**Myosin IXB (MYO9B), Sus scrofa**

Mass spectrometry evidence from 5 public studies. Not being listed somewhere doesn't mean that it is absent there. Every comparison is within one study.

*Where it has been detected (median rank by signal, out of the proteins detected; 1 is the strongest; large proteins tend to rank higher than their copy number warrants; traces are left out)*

anterior pituitary cells: #2300 of 6400 (1 study)
stomach fundus: #1500 of 2400 (1 study)
pancreatic ductal organoids: #3400 of 8300 (1 study)
endometrium: #2800 of 5100 (1 study)
lung: #3700 of 6100 (1 study)